Mouse immature bone marrow-derived dendritic cells: proteins bound by the VASP EVH1 domain, with and without the EVH1 competitor ProM

Bone marrow cells from mice were differentiated into immature dendritic cells with GM-CSF. Their detergent lysates were incubated with a bacterially expressed GST fusion of the VASP EVH1 domain, which binds proline-rich FPPPP-type motifs. Parallel pull-downs received ProM, a synthetic ligand that occupies the EVH1 binding groove and displaces genuine motif-dependent partners. Proteins that bind more strongly without ProM are therefore candidate direct or complex-mediated EVH1 interactors.

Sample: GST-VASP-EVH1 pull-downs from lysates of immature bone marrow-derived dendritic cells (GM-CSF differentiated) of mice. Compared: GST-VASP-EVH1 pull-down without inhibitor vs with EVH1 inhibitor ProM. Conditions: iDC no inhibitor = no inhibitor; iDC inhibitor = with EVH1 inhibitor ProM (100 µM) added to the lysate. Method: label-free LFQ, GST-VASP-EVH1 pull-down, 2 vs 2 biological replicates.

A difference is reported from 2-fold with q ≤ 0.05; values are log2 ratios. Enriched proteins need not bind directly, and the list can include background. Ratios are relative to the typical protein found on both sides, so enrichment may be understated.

Of 82 proteins tested, 6 were enriched.

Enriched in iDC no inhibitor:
Diaph1, Protein diaphanous homolog 1 [O08808] — +8.1, q=0.001
Apbb1ip, Amyloid beta A4 precursor protein-binding family B member 1-interacting protein [Q8R5A3] — +5.0, q=0.005
Nckap1l, Nck-associated protein 1-like [Q8K1X4] — +4.8, q=0.006
Cyfip1, Cytoplasmic FMR1-interacting protein 1 [Q7TMB8] — +3.9, q=0.02
Abi1, Abl interactor 1 [Q8CBW3] — +3.8, q=0.006
Zyx, Zyxin [Q62523] — +3.1, q=0.02

Proteins displaced by ProM include the formin mDia1 (Diaph1), the adhesion adaptors RIAM (Apbb1ip) and zyxin, and the WAVE regulatory complex subunits Hem1 (Nckap1l), Cyfip1 and Abi1. Several WAVE complex subunits probably co-purify as one assembly, likely through Abi1, so not every listed protein need contact the EVH1 domain directly. Fold changes are very large for some rows because these proteins are barely detected once the competitor is added.